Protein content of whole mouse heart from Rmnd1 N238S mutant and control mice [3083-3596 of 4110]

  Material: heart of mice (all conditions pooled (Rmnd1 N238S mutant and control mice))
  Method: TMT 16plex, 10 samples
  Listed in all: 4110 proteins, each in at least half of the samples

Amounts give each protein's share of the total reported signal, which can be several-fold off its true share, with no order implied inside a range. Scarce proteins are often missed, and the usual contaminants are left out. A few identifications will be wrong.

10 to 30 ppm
  Abat
  Abhd12
  Abr
  Acap2
  Acbd6
  Acsl3
  Adamtsl4
  Adcy9
  Adpgk
  Agpat2
  Agt
  Ahsa2
  Alg9
  Alpk2
  Anapc5
  Angel2
  Ankrd17
  Ankzf1
  Ano1
  Ano10
  Ano6
  Antkmt
  Antxr2
  App
  Arap1
  Arf4
  Arglu1
  Arhgap10
  Arhgap17
  Arhgap35
  Arhgef10l
  Arhgef12
  Arhgef17
  Arhgef6
  Arl2
  Arl6ip5
  Arrb1
  Asah1
  Aspscr1
  Atg16l1
  Atp2a3
  Atp6v1f
  Atp8a1
  B3glct
  Bag1
  Bles03
  Bola1
  Bpnt2
  Brcc3
  C1qb
  C2cd5
  C8a
  Cask
  Cbfb
  Ccdc12
  Ccny
  Ccpg1
  Ccz1
  Cd200
  Cd9
  Cdc26
  Cdc73
  Cdk11b
  Cdkn2aip
  Celf2
  Cfdp1
  Cggbp1
  Chmp2b
  Chmp3
  Chmp5
  Chmp7
  Clcc1
  Clec3b
  Cmc1
  Cmc2
  Cnn1
  Cnn3
  Coa8
  Cog2
  Cog4
  Cog6
  Cog7
  Commd1
  Commd3
  Commd6
  Corin
  Coro7
  Cox19
  Cox6a2
  Cpne3
  Cpsf1
  Cr1l
  Creld1
  Crocc
  Csad
  Csrp2
  Ctnnbl1
  Ctps2
  Ctsa
  Cul7
  Cwc15
  Cyp27a1
  Cyp51a1
  Dab2ip
  Dbn1
  Dcaf6
  Dctn5
  Ddah1
  Ddx28
  Ddx3y
  Ddx47
  Dennd1b
  Dhdh
  Dhrs7
  Dhx36
  Dkc1
  Dmtn
  Dnah12
  Dnajc25
  Dnmt1
  Dock7
  Dpf2
  Dpm1
  Dpp4
  Dpyd
  Dtx3l
  Dusp23
  Ecm1
  Eef1e1
  Eefsec
  Efnb3
  Ehd3
  Eif2b4
  Eif2b5
  Eif2d
  Elmo2
  Emc10
  Emc3
  Emc4
  Enoph1
  Epdr1
  Ergic3
  Esam
  Evl
  Ewsr1
  Exoc6b
  Exog
  Exosc2
  Exosc7
  Exosc9
  Fam185a
  Fbxo6
  Fcgrt
  Fcho2
  Fcsk
  Fez2
  Fhod1
  Fip1l1
  Fkbp10
  Fkbp7
  Fmo5
  Fmod
  Fmr1
  Fnbp1
  Focad
  Fut8
  Fv4
  Gaa
  Galm
  Galnt2
  Gatad2a
  Gbp3
  Gca
  Gclc
  Get4
  Gfpt2
  Ghdc
  Gigyf2
  Glrx2
  Golga5
  Gpam
  Gpat3
  Gtpbp10
  Gtpbp4
  Gtpbp6
  Gucy1a1
  Gulp1
  H2az2/H2az1
  Hdgfl3
  Heatr3
  Hectd3
  Hif1an
  Hip1r
  Hnmt
  Hpf1
  Hs1bp3
  Hsdl1
  Hspa13
  Htatip2
  Htt
  Iap
  Ifi204
  Ighg1
  Igkc
  Iigp1
  Ipo11
  Iqsec1
  Irgm1
  Irgq
  Irs1
  Itgb6
  Itih5
  Itpr3
  Itsn2
  Jak1
  Jmy
  Jph1
  Kalrn
  Kcnj11
  Kti12
  Lamtor3
  Ldah
  Leo1
  Lgals3
  Lgals9
  Lgmn
  Lims2
  Lipt2
  Loxl2
  Lpin1
  Lsm4
  Ly6c1/Ly6c2
  Mad1l1
  Maged1
  Man2b1
  Map7
  Mapre3
  Marchf5
  Mark2
  Matn2
  Mbd2
  Mcee
  Mcu
  Mical1
  Mical3
  Micos10
  Micu1
  Mief2
  Mindy1
  Mindy2
  Mlf2
  Mndal
  Mob1a/Mob1b
  Mogs
  Mpped2/Mpped1
  Mprip
  Mrpl18
  Mrpl54
  Mrps14
  Mrps18a
  Msrb3
  Mta1
  Mthfd1l
  Mthfd2l
  Mtmr3
  Mto1
  Mtrf1l
  Mvd
  Mycbp2
  Naprt
  Narf
  Nars2
  Ncbp3
  Nck2
  Ncor2
  Ndc1
  Necap1
  Nipbl
  Nmral1
  Nob1
  Npc2
  Nr2f6
  Nrm
  Nsdhl
  Nsun2
  Nt5e
  Nudt2
  Nudt4
  Nudt5
  Nudt6
  Nup54
  Nup62
  Nxf1
  Ocrl
  Oga
  Opa3
  Osbpl3
  Osbpl9
  Osgepl1
  Ostf1
  Otulin
  Oxr1
  Pdcl
  Pdgfra
  Pdpk1
  Pdzd8
  Pecr
  Pes1
  Pex14
  Pex3
  Pfdn6
  Pgm2l1
  Pgpep1
  Pgrmc1
  Phip
  Phykpl
  Pigs
  Pip4p2
  Pklr
  Plaat3
  Plbd1
  Plcb3
  Plcd3
  Plch1
  Plcl1
  Plekha1
  Plp2
  Plpp7
  Pml
  Polrmt
  Pon1
  Ppie
  Ppp1ca
  Ppp2r5b
  Ppp3cb
  Ppp4c
  Prkd2/Prkd1
  Prpsap2
  Psap
  Psmd9
  Ptdss2
  Pter
  Ptgr1
  Ptgs1
  Ptma
  Ptpn2
  Ptpn23
  Ptpn6
  Pum2
  Pum3
  Pus1
  Q8R3Y5 Uncharacterized protein C19orf47 homolog
  Q9CWU4 UPF0690 protein C1orf52 homolog
  Ranbp10
  Rap2a
  Rapgef2
  Rasa3
  Rbm27
  Rbm42
  Rbms1/Rbms3
  Rbsn
  Rfc4
  Rfk
  Rgs3
  Rhd
  Rheb
  Rhog
  Rigi
  Rilpl1
  Rnaset2b/Rnaset2a
  Rnf114
  Rnf40
  Rnps1
  Rpap1
  Rpap3
  Rpf2
  Rpia
  Rpl22l1
  Rpl36
  Rprd1a
  Rps6ka4
  Rps6ka5
  Rrm2b
  Rrs1
  Rsl1d1
  Rsrc2
  Rtn3
  Rxrg
  S100a11
  S100a13
  Saraf
  Scai
  Schip1/Iqcj-Schip1
  Scrn2
  Scyl1
  Sdf2
  Sec61a2
  Selenon
  Sepsecs
  Serinc3
  Serpind1
  Serpine2
  Sf3b6
  Sfr1
  Sh2b1
  Sh2d4a
  Shc1
  Sirt3
  Skic8
  Slc12a2
  Slc16a10
  Slc25a19
  Slc2a3
  Slc38a3
  Slc4a4
  Slirp
  Smad2/Smad3
  Smap
  Smpdl3a
  Smpx
  Smyd5
  Snap23
  Snca
  Snrpf
  Snrpg
  Snx4
  Sod3
  Sos2/Sos1
  Sp3
  Spag7
  Srp9
  Srpk2
  Srsf5
  Srsf9
  Stag2
  Stam
  Stk3/Stk4
  Strip2
  Sts
  Sumo2/Sumo3
  Swap70
  Tbc1d15
  Tbc1d17
  Tbc1d5
  Tcof1
  Tfb2m
  Thbd
  Thbs4
  Thoc2
  Thtpa
  Thumpd1
  Tia1
  Tial1
  Timp3
  Tm9sf1
  Tm9sf4
  Tmed5
  Tmem186
  Tmem223
  Tmem263
  Tmem30a
  Tmem88
  Tmem9b
  Tmtc3
  Tnik
  Tns3
  Tor1aip2
  Tram1
  Trappc12
  Trappc5
  Trio
  Trir
  Trmt1
  Trmt112
  Trmt5
  Trrap
  Tsc1
  Tsc2
  Tsr1
  Tubb3
  Tut7
  Txnl4a
  Tyk2
  Uaca
  Ubac1
  Ube2b
  Ube2h
  Ubr1
  Ubr2
  Ubtd1/Ubtd2
  Ubxn7
  Ugdh
  Uqcc5
  Use1
  Usp2
  Vcam1
  Vcpip1
  Vps18
  Vps37a
  Vps4a
  Washc4
  Washc5
  Wdr12
  Wdr74
  Wdr83
  Wdsub1
  Wipf1
  Xxylt1
  Ylpm1
  Zbtb20
  Zc3hc1
  Zer1
  Znf22
  Zyg11b